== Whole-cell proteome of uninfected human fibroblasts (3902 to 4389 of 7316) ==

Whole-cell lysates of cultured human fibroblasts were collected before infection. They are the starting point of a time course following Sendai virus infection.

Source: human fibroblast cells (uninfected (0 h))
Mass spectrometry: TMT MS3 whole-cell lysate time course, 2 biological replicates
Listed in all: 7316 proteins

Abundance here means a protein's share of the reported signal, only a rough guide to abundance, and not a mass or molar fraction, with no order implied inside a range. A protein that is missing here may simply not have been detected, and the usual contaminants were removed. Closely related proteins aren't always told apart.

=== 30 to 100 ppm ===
AAMDC Mth938 domain-containing protein
AATF Protein AATF
ABCB6 ATP-binding cassette sub-family B member 6
ABHD16A Phosphatidylserine lipase ABHD16A
ABI2 Abl interactor 2
ACADSB Short/branched chain specific acyl-CoA dehydrogenase, mitochondrial
ACAT2 Acetyl-CoA acetyltransferase, cytosolic
ACBD6 Acyl-CoA-binding domain-containing protein 6
ACP2 Lysosomal acid phosphatase
ACSF2 Medium-chain acyl-CoA ligase ACSF2, mitochondrial
ADGRA2 Adhesion G protein-coupled receptor A2
ADO 2-aminoethanethiol dioxygenase
ADPGK ADP-dependent glucokinase
ADPRS ADP-ribosylhydrolase ARH3
AGFG2 Arf-GAP domain and FG repeat-containing protein 2
ALG2 Alpha-1,3/1,6-mannosyltransferase ALG2
ALPK2 Alpha-protein kinase 2
ANKRD11 Ankyrin repeat domain-containing protein 11
ANKRD40 Ankyrin repeat domain-containing protein 40
ANKRD54 Ankyrin repeat domain-containing protein 54
APOL2 Apolipoprotein L2
ARAP3 Arf-GAP with Rho-GAP domain, ANK repeat and PH domain-containing protein 3
ARF5 ADP-ribosylation factor 5
ARHGAP23 Rho GTPase-activating protein 23
ARMCX1 Armadillo repeat-containing X-linked protein 1
ARMH3 Armadillo-like helical domain-containing protein 3
ARSA Arylsulfatase A
ASAP3 Arf-GAP with SH3 domain, ANK repeat and PH domain-containing protein 3
ASPM Abnormal spindle-like microcephaly-associated protein
ATF2 Cyclic AMP-dependent transcription factor ATF-2
ATG3 Ubiquitin-like-conjugating enzyme ATG3
ATG9A Autophagy-related protein 9A
ATL2 Atlastin-2
ATP12A Potassium-transporting ATPase alpha chain 2
ATP13A3 Polyamine-transporting ATPase 13A3
ATP1B1 Sodium/potassium-transporting ATPase subunit beta-1
ATP5MG ATP synthase F(0) complex subunit g, mitochondrial
ATP6V0A2 V-type proton ATPase 116 kDa subunit a 2
ATP9A Probable phospholipid-transporting ATPase IIA
ATXN3 Ataxin-3
BABAM1 BRISC and BRCA1-A complex member 1
BACC1 BPTF-associated chromatin complex component 1
BAIAP2L1 BAR/IMD domain-containing adapter protein 2-like 1
BAZ2A Bromodomain adjacent to zinc finger domain protein 2A
BCAS2 Pre-mRNA-splicing factor SPF27
BCL7C B-cell CLL/lymphoma 7 protein family member C
BLM RecQ-like DNA helicase BLM
BNIP1 Vesicle transport protein SEC20
BRAF Serine/threonine-protein kinase B-raf
BRD3 Bromodomain-containing protein 3
BRIP1 Fanconi anemia group J protein
BTN2A1 Butyrophilin subfamily 2 member A1
BYSL Bystin
C11orf68 UPF0696 protein C11orf68
C17orf75 Protein Njmu-R1
C1R Complement C1r subcomponent
C2CD5 C2 domain-containing protein 5
C3 Complement C3
C5orf24 UPF0461 protein C5orf24
CALCOCO1 Calcium-binding and coiled-coil domain-containing protein 1
CAMK1 Calcium/calmodulin-dependent protein kinase type 1
CANT1 Soluble calcium-activated nucleotidase 1
CARS2 Probable cysteine--tRNA ligase, mitochondrial
CBX6 Chromobox protein homolog 6
CCDC137 Coiled-coil domain-containing protein 137
CCNA2 Cyclin-A2
CCNH Cyclin-H
CCNYL1 Cyclin-Y-like protein 1
CDC20 Cell division cycle protein 20 homolog
CDC26 Anaphase-promoting complex subunit CDC26
CDCA5 Sororin
CDK7 Cyclin-dependent kinase 7
CENPN Centromere protein N
CEP152 Centrosomal protein of 152 kDa
CEP43 Centrosomal protein 43
CEP89 Centrosomal protein of 89 kDa
CFAP36 Cilia- and flagella-associated protein 36
CHCHD4 Mitochondrial intermembrane space import and assembly protein 40
CHD6 Chromodomain-helicase-DNA-binding protein 6
CHTOP Chromatin target of PRMT1 protein
CLCN7 H(+)/Cl(-) exchange transporter 7
CLEC11A C-type lectin domain family 11 member A
CLN5 Bis(monoacylglycero)phosphate synthase CLN5
CLNS1A Methylosome subunit pICln
CLSPN Claspin
CMSS1 Protein CMSS1
CNOT9 CCR4-NOT transcription complex subunit 9
CNPY3 Protein canopy homolog 3
COA7 Cytochrome c oxidase assembly factor 7
COL8A1 Collagen alpha-1(VIII) chain
COLEC12 Collectin-12
COMMD8 COMM domain-containing protein 8
COX6B1 Cytochrome c oxidase subunit 6B1
CREB3L2 Cyclic AMP-responsive element-binding protein 3-like protein 2
CRLF3 Cytokine receptor-like factor 3
CRYL1 Lambda-crystallin homolog
CTPS2 CTP synthase 2
CTSL Procathepsin L
CXCL12 Stromal cell-derived factor 1
CYRIB CYFIP-related Rac1 interactor B
DCBLD1 Discoidin, CUB and LCCL domain-containing protein 1
DCP1B mRNA-decapping enzyme 1B
DDX39A ATP-dependent RNA helicase DDX39A
DDX51 ATP-dependent RNA helicase DDX51
DDX52 Probable ATP-dependent RNA helicase DDX52
DENND5A DENN domain-containing protein 5A
DGCR8 Microprocessor complex subunit DGCR8
DHCR7 7-dehydrocholesterol reductase
DHX32 Putative pre-mRNA-splicing factor ATP-dependent RNA helicase DHX32
DIP2A Disco-interacting protein 2 homolog A
DIPK2A Divergent protein kinase domain 2A
DLC1 Rho GTPase-activating protein 7
DMD Dystrophin
DNAJA3 DnaJ homolog subfamily A member 3, mitochondrial
DNAJC11 DnaJ homolog subfamily C member 11
DNAJC16 DnaJ homolog subfamily C member 16
DOCK6 Dedicator of cytokinesis protein 6
DOCK9 Dedicator of cytokinesis protein 9
DOK1 Docking protein 1
DPCD Protein DPCD
DPP7 Dipeptidyl peptidase 2
ECD Protein ecdysoneless homolog
ECI1 Enoyl-CoA delta isomerase 1, mitochondrial
EFEMP1 EGF-containing fibulin-like extracellular matrix protein 1
EFEMP2 EGF-containing fibulin-like extracellular matrix protein 2
EIF1B Eukaryotic translation initiation factor 1b
ELOVL5 Very long chain fatty acid elongase 5
ELP4 Elongator complex protein 4
EMC8 ER membrane protein complex subunit 8
ENO3 Beta-enolase
EPM2AIP1 EPM2A-interacting protein 1
ERBB2 Receptor tyrosine-protein kinase erbB-2
ERI1 3'-5' exoribonuclease 1
EVI5L EVI5-like protein
EXOSC6 Exosome complex component MTR3
EXTL3 Exostosin-like 3
F3 Tissue factor
FADS3 Fatty acid desaturase 3
FAM111A Serine protease FAM111A
FAM120B Constitutive coactivator of peroxisome proliferator-activated receptor gamma
FAM120C Constitutive coactivator of PPAR-gamma-like protein 2
FANCD2 Fanconi anemia group D2 protein
FASTKD5 FAST kinase domain-containing protein 5, mitochondrial
FBXL20 F-box/LRR-repeat protein 20
FBXO38 F-box only protein 38
FERMT1 Fermitin family homolog 1
FGF2 Fibroblast growth factor 2
FKBP11 Peptidyl-prolyl cis-trans isomerase FKBP11
FKBP2 Peptidyl-prolyl cis-trans isomerase FKBP2
FKRP Ribitol 5-phosphate transferase FKRP
FNTB Protein farnesyltransferase subunit beta
FOSL2 Fos-related antigen 2
FST Follistatin
FZD6 Frizzled-6
GABPA GA-binding protein alpha chain
GADD45GIP1 Large ribosomal subunit protein mL64
GALK2 N-acetylgalactosamine kinase
GAS6 Growth arrest-specific protein 6
GCLC Glutamate--cysteine ligase catalytic subunit
GGA2 ADP-ribosylation factor-binding protein GGA2
GIGYF1 GRB10-interacting GYF protein 1
GNA12 Guanine nucleotide-binding protein subunit alpha-12
GPATCH11 G patch domain-containing protein 11
GPX7 Glutathione peroxidase 7
GSK3A Glycogen synthase kinase-3 alpha
GTF2H2C General transcription factor IIH subunit 2-like protein
GTF2H4 General transcription factor IIH subunit 4
GTF3C2 General transcription factor 3C polypeptide 2
GUF1 Translation factor GUF1, mitochondrial
H2AZ2 Histone H2A.V
HABP2 Factor VII-activating protease
HAUS3 HAUS augmin-like complex subunit 3
HCCS Holocytochrome c-type synthase
HDAC4 Histone deacetylase 4
HDAC7 Histone deacetylase 7
HDDC2 5'-deoxynucleotidase HDDC2
HDHD5 Haloacid dehalogenase-like hydrolase domain-containing 5
HEATR6 HEAT repeat-containing protein 6
HEBP2 Heme-binding protein 2
HINT2 Adenosine 5'-monophosphoramidase HINT2
HLA-C HLA class I histocompatibility antigen, C alpha chain
HLCS Biotin--protein ligase
HMCES Abasic site processing protein HMCES
HOOK2 Protein Hook homolog 2
HSPA1L Heat shock 70 kDa protein 1-like
IAH1 Isoamyl acetate-hydrolyzing esterase 1 homolog
IFT122 Intraflagellar transport protein 122 homolog
INTS14 Integrator complex subunit 14
INTS8 Integrator complex subunit 8
IP6K1 Inositol hexakisphosphate kinase 1
IQSEC1 IQ motif and SEC7 domain-containing protein 1
IRGQ Immunity-related GTPase family Q protein
ITFG1 T-cell immunomodulatory protein
ITPR1 Inositol 1,4,5-trisphosphate-gated calcium channel ITPR1
JAM3 Junctional adhesion molecule C
JMJD6 Bifunctional arginine demethylase and lysyl-hydroxylase JMJD6
KATNAL1 Katanin p60 ATPase-containing subunit A-like 1
KCTD15 BTB/POZ domain-containing protein KCTD15
KGD4 Alpha-ketoglutarate dehydrogenase component 4
KNSTRN Small kinetochore-associated protein
KPNA3 Importin subunit alpha-4
KRAS GTPase KRas
LAMA1 Laminin subunit alpha-1
LGMN Legumain
LIMK2 LIM domain kinase 2
LIN54 Protein lin-54 homolog
LONP2 Lon protease homolog 2, peroxisomal
LOX Protein-lysine 6-oxidase
LPCAT1 Lysophosphatidylcholine acyltransferase 1
LRRC8C Volume-regulated anion channel subunit LRRC8C
LSM1 U6 snRNA-associated Sm-like protein LSm1
LSM12 Protein LSM12
LSM4 U6 snRNA-associated Sm-like protein LSm4
LSM6 U6 snRNA-associated Sm-like protein LSm6
LTBP2 Latent-transforming growth factor beta-binding protein 2
LYPLA2 Acyl-protein thioesterase 2
LYSMD2 LysM and putative peptidoglycan-binding domain-containing protein 2
MACROH2A2 Core histone macro-H2A.2
MBD1 Methyl-CpG-binding domain protein 1
MBD3 Methyl-CpG-binding domain protein 3
MDP1 Magnesium-dependent phosphatase 1
MED10 Mediator of RNA polymerase II transcription subunit 10
MED27 Mediator of RNA polymerase II transcription subunit 27
MGA MAX gene-associated protein
MGME1 Mitochondrial genome maintenance exonuclease 1
MIB2 E3 ubiquitin-protein ligase MIB2
MIF Macrophage migration inhibitory factor
MINDY3 Ubiquitin carboxyl-terminal hydrolase MINDY-3
MLKL Mixed lineage kinase domain-like protein
MMAB Corrinoid adenosyltransferase MMAB
MOB2 MOB kinase activator 2
MOB4 MOB-like protein phocein
MOCS2 Molybdopterin synthase catalytic subunit
MORF4L1 Mortality factor 4-like protein 1
MOSPD2 Motile sperm domain-containing protein 2
MPHOSPH8 M-phase phosphoprotein 8
MPST 3-mercaptopyruvate sulfurtransferase
MROH1 Maestro heat-like repeat-containing protein family member 1
MRPL16 Large ribosomal subunit protein uL16m
MRPL17 Large ribosomal subunit protein bL17m
MRPL2 Large ribosomal subunit protein uL2m
MRPS17 Small ribosomal subunit protein uS17m
MRTFB Myocardin-related transcription factor B
MTHFSD Methenyltetrahydrofolate synthase domain-containing protein
MTIF3 Translation initiation factor IF-3, mitochondrial
MTM1 Myotubularin
MTMR1 Phosphatidylinositol-3-phosphate phosphatase MTMR1
MTMR2 Phosphatidylinositol-3,5-bisphosphate 3-phosphatase MTMR2
MTRR Methionine synthase reductase
MTSS2 Protein MTSS 2
MYD88 Myeloid differentiation primary response protein MyD88
NADK2 NAD kinase 2, mitochondrial
NANP N-acylneuraminate-9-phosphatase
NARS2 Asparaginyl-tRNA synthetase
NAV2 Neuron navigator 2
NCAPH2 Condensin-2 complex subunit H2
NDC1 Nucleoporin NDC1
NDE1 Nuclear distribution protein nudE homolog 1
NDUFB3 NADH dehydrogenase [ubiquinone] 1 beta subcomplex subunit 3
NDUFB5 NADH dehydrogenase [ubiquinone] 1 beta subcomplex subunit 5, mitochondrial
NDUFC2 NADH dehydrogenase [ubiquinone] 1 subunit C2
NDUFS5 NADH dehydrogenase [ubiquinone] iron-sulfur protein 5
NDUFS6 NADH dehydrogenase [ubiquinone] iron-sulfur protein 6, mitochondrial
NECTIN3 Nectin-3
NEDD4L E3 ubiquitin-protein ligase NEDD4-like
NEK6 Serine/threonine-protein kinase Nek6
NENF Neudesin
NFS1 Cysteine desulfurase
NGDN Neuroguidin
NIP7 60S ribosome subunit biogenesis protein NIP7 homolog
NIPSNAP1 Protein NipSnap homolog 1
NIPSNAP2 Protein NipSnap homolog 2
NIT1 Deaminated glutathione amidase
NKTR NK-tumor recognition protein
NOM1 Nucleolar MIF4G domain-containing protein 1
NSMAF Protein FAN
NT5C 5'(3')-deoxyribonucleotidase, cytosolic type
NTN4 Netrin-4
NUDT1 Oxidized purine nucleoside triphosphate hydrolase
NUDT4 Diphosphoinositol polyphosphate phosphohydrolase 2
NVL Nuclear valosin-containing protein-like
OLFML3 Olfactomedin-like protein 3
OSBPL1A Oxysterol-binding protein-related protein 1
OTUD6B Deubiquitinase OTUD6B
PAAT ATPase PAAT
PARP12 Protein mono-ADP-ribosyltransferase PARP12
PAXBP1 PAX3- and PAX7-binding protein 1
PCBP4 Poly(rC)-binding protein 4
PDCD6 Programmed cell death protein 6
PDGFRA Platelet-derived growth factor receptor alpha
PEX5 Peroxisomal targeting signal 1 receptor
PGGT1B Geranylgeranyl transferase type-1 subunit beta
PGP Glycerol-3-phosphate phosphatase
PHAX Phosphorylated adapter RNA export protein
PHC3 Polyhomeotic-like protein 3
PHF6 PHD finger protein 6
PHKB Phosphorylase b kinase regulatory subunit beta
PHRF1 PHD and RING finger domain-containing protein 1
PHYH Phytanoyl-CoA dioxygenase, peroxisomal
PI4KB Phosphatidylinositol 4-kinase beta
PIBF1 Progesterone-induced-blocking factor 1
PIEZO1 Piezo-type mechanosensitive ion channel component 1
PIK3CD Phosphatidylinositol 4,5-bisphosphate 3-kinase catalytic subunit delta isoform
PIN4 Peptidyl-prolyl cis-trans isomerase NIMA-interacting 4
PLD1 Phospholipase D1
PLD3 5'-3' exonuclease PLD3
PLIN2 Perilipin-2
PLPP3 Phospholipid phosphatase 3
PLXND1 Plexin-D1
PM20D2 Xaa-Arg dipeptidase
POGLUT2 Protein O-glucosyltransferase 2
POLB DNA polymerase beta
POLD3 DNA polymerase delta subunit 3
POLR1B DNA-directed RNA polymerase I subunit RPA2
POLR1F DNA-directed RNA polymerase I subunit RPA43
POLR3D DNA-directed RNA polymerase III subunit RPC4
POMGNT1 Protein O-linked-mannose beta-1,2-N-acetylglucosaminyltransferase 1
POMK Protein O-mannose kinase
PPP1R2 Protein phosphatase inhibitor 2
PPP1R37 Protein phosphatase 1 regulatory subunit 37
PPP4C Serine/threonine-protein phosphatase 4 catalytic subunit
PPP6R1 Serine/threonine-protein phosphatase 6 regulatory subunit 1
PPT1 Palmitoyl-protein thioesterase 1
PRDM2 PR domain zinc finger protein 2
PRIM1 DNA primase small subunit
PRKD1 Serine/threonine-protein kinase D1
PRPF39 Pre-mRNA-processing factor 39
PRSS23 Serine protease 23
PRTFDC1 Phosphoribosyltransferase domain-containing protein 1
PSD3 PH and SEC7 domain-containing protein 3
PSMG2 Proteasome assembly chaperone 2
PTPN2 Tyrosine-protein phosphatase non-receptor type 2
PTPRS Receptor-type tyrosine-protein phosphatase S
PURB Transcriptional regulator protein Pur-beta
PVR Poliovirus receptor
QSOX1 Sulfhydryl oxidase 1
R3HDM1 R3H domain-containing protein 1
RAB27A Ras-related protein Rab-27A
RAB3D Ras-related protein Rab-3D
RABL2A Rab-like protein 2A
RAF1 RAF proto-oncogene serine/threonine-protein kinase
RALA Ras-related protein Ral-A
RALB Ras-related protein Ral-B
RBBP4 Histone-binding protein RBBP4
RBM15B Putative RNA-binding protein 15B
RBM34 RNA-binding protein 34
RBMS3 RNA-binding motif, single-stranded-interacting protein 3
RBPJ Recombining binding protein suppressor of hairless
RBPMS RNA-binding protein with multiple splicing
RBX1 E3 ubiquitin-protein ligase RBX1
RCOR1 REST corepressor 1
RDH11 Retinol dehydrogenase 11
RELB Transcription factor RelB
RFC3 Replication factor C subunit 3
RFX5 DNA-binding protein RFX5
RHOT2 Mitochondrial Rho GTPase 2
RIOX2 Ribosomal oxygenase 2
RNF121 E3 ubiquitin ligase RNF121
RPE Ribulose-phosphate 3-epimerase
RPL35 Large ribosomal subunit protein uL29
RPL37 Large ribosomal subunit protein eL37
RPP30 Ribonuclease P protein subunit p30
RPRD1A Regulation of nuclear pre-mRNA domain-containing protein 1A
RRAD GTP-binding protein RAD
RSBN1L Lysine-specific demethylase RSBN1L
RSRC2 Arginine/serine-rich coiled-coil protein 2
S100A16 Protein S100-A16
S100A3 Protein S100-A3
SAP130 Histone deacetylase complex subunit SAP130
SARS2 Serine--tRNA ligase, mitochondrial
SBF2 Myotubularin-related protein 13
SCAMP1 Secretory carrier-associated membrane protein 1
SCAPER S phase cyclin A-associated protein in the endoplasmic reticulum
SDF2 Stromal cell-derived factor 2
SEMA3B Semaphorin-3B
SENP1 Sentrin-specific protease 1
SENP3 Sentrin-specific protease 3
SENP6 Sentrin-specific protease 6
SEPTIN5 Septin-5
SGCD Delta-sarcoglycan
SGPP1 Sphingosine-1-phosphate phosphatase 1
SHOC2 Leucine-rich repeat protein SHOC-2
SIAE Sialate O-acetylesterase
SIRPA Tyrosine-protein phosphatase non-receptor type substrate 1
SIRT1 NAD-dependent protein deacetylase sirtuin-1
SKA1 SKA complex subunit 1
SLC33A1 Acetyl-coenzyme A transporter 1
SLC9A1 Sodium/hydrogen exchanger 1
SMAP1 Stromal membrane-associated protein 1
SMARCB1 SWI/SNF-related matrix-associated actin-dependent regulator of chromatin subfamily B member 1
SMN1 Survival motor neuron protein
SMPD4 Sphingomyelin phosphodiesterase 4
SMURF2 E3 ubiquitin-protein ligase SMURF2
SMYD3 Histone-lysine N-methyltransferase SMYD3
SNRPG Small nuclear ribonucleoprotein G
SNX33 Sorting nexin-33
SPC25 Kinetochore protein Spc25
SPG21 Maspardin
SPRY4 Protein sprouty homolog 4
SPRYD7 SPRY domain-containing protein 7
SRC Proto-oncogene tyrosine-protein kinase Src
SRPX Sushi repeat-containing protein SRPX
SRSF6 Serine/arginine-rich splicing factor 6
SSR4 Translocon-associated protein subunit delta
STX2 Syntaxin-2
STX6 Syntaxin-6
STX8 Syntaxin-8
SUMO3 Small ubiquitin-related modifier 3
TAB1 TGF-beta-activated kinase 1 and MAP3K7-binding protein 1
TAB2 TGF-beta-activated kinase 1 and MAP3K7-binding protein 2
TACO1 Translational activator of cytochrome c oxidase 1
TADA3 Transcriptional adapter 3
TAF4 Transcription initiation factor TFIID subunit 4
TAPT1 Transmembrane anterior posterior transformation protein 1 homolog
TBC1D10A TBC1 domain family member 10A
TBC1D17 TBC1 domain family member 17
TBCK TBC domain-containing protein kinase-like protein
TCEA3 Transcription elongation factor A protein 3
TDRD3 Tudor domain-containing protein 3
TECPR2 Tectonin beta-propeller repeat-containing protein 2
TFCP2 Alpha-globin transcription factor CP2
TFE3 Transcription factor E3
TFIP11 Tuftelin-interacting protein 11
THG1L Probable tRNA(His) guanylyltransferase
THOC6 THO complex subunit 6
TIMM23 Mitochondrial import inner membrane translocase subunit Tim23
TIMM8A Mitochondrial import inner membrane translocase subunit Tim8 A
TMA7 Translation machinery-associated protein 7
TMCO1 Calcium load-activated calcium channel
TMEM119 Transmembrane protein 119
TMEM209 Transmembrane protein 209
TMOD1 Tropomodulin-1
TNFAIP1 BTB/POZ domain-containing adapter for CUL3-mediated RhoA degradation protein 2
TNRC18 Trinucleotide repeat-containing gene 18 protein
TOE1 Target of EGR1 protein 1
TOLLIP Toll-interacting protein
TOR3A Torsin-3A
TOX4 TOX high mobility group box family member 4
TPST1 Protein-tyrosine sulfotransferase 1
TRAF6 TNF receptor-associated factor 6
TRAPPC10 Trafficking protein particle complex subunit 10
TRAPPC12 Trafficking protein particle complex subunit 12
TRAPPC9 Trafficking protein particle complex subunit 9
TRIM24 Transcription intermediary factor 1-alpha
TRIM38 E3 ubiquitin-protein ligase TRIM38
TRIT1 tRNA dimethylallyltransferase
TRMT13 tRNA:m(4)X modification enzyme TRM13 homolog
TSN Translin
TTC5 Tetratricopeptide repeat protein 5
TUT4 Terminal uridylyltransferase 4
UBE2H Ubiquitin-conjugating enzyme E2 H
UEVLD Ubiquitin-conjugating enzyme E2 variant 3
UFM1 Ubiquitin-fold modifier 1
UIMC1 BRCA1-A complex subunit RAP80
UNC5B Netrin receptor UNC5B
URB1 Nucleolar pre-ribosomal-associated protein 1
USP25 Ubiquitin carboxyl-terminal hydrolase 25
USP32 Ubiquitin carboxyl-terminal hydrolase 32
USP33 Ubiquitin carboxyl-terminal hydrolase 33
VCAN Versican core protein
VEZT Vezatin
VIPAS39 Spermatogenesis-defective protein 39 homolog
VPS25 Vacuolar protein-sorting-associated protein 25
VPS26C Vacuolar protein sorting-associated protein 26C
VRK2 Serine/threonine-protein kinase VRK2
WDR18 WD repeat-containing protein 18
WDR45B WD repeat domain phosphoinositide-interacting protein 3
WDR59 GATOR2 complex protein WDR59
WDR73 Integrator complex assembly factor WDR73
WFDC1 WAP four-disulfide core domain protein 1
WIPF2 WAS/WASL-interacting protein family member 2
WIPI1 WD repeat domain phosphoinositide-interacting protein 1
WIZ Protein Wiz
WNT5B Protein Wnt-5b
XRCC4 DNA repair protein XRCC4
YARS2 Tyrosine--tRNA ligase, mitochondrial
YTHDF1 YTH domain-containing family protein 1
ZC3HAV1L Zinc finger CCCH-type antiviral protein 1-like
ZDHHC5 Palmitoyltransferase ZDHHC5
ZFC3H1 Zinc finger C3H1 domain-containing protein
ZFPL1 Zinc finger protein-like 1
ZFX Zinc finger X-chromosomal protein
ZFYVE21 Zinc finger FYVE domain-containing protein 21
ZMYM3 Zinc finger MYM-type protein 3
ZNF687 Zinc finger protein 687
ZNF830 Zinc finger protein 830
ZNRD2 Protein ZNRD2
ZYG11B Protein zyg-11 homolog B